# Schizosaccharomyces pombe ucp6 (UBA domain-containing protein 6) [Q10187]

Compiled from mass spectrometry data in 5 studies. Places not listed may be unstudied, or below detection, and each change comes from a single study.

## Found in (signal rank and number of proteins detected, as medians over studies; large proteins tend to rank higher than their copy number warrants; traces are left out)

  cultured cells	#1800 of 3000 (2 studies, 1200 to 2400)

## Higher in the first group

  thiamine (5 h, slp1 repression) vs 0 h — fission yeast p41-nmt1:slp1 cells grown in EMM — 1.5× (n=4)
  thiamine (6 h, slp1 repression) vs 0 h — fission yeast p41-nmt1:slp1 cells grown in EMM — 1.9× (n=4)
  phosphate-free medium for 12 h vs before starvation — Schizosaccharomyces pombe whole-cell lysates — 1.7×
  phosphate-free medium for 24 h vs before starvation — Schizosaccharomyces pombe whole-cell lysates — 2.1×

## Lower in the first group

  phosphate starvation for 12 h vs phosphate-replete medium — culture medium of Schizosaccharomyces pombe cells grown in defined synthetic medium for 12 h — 1.7× (n=3)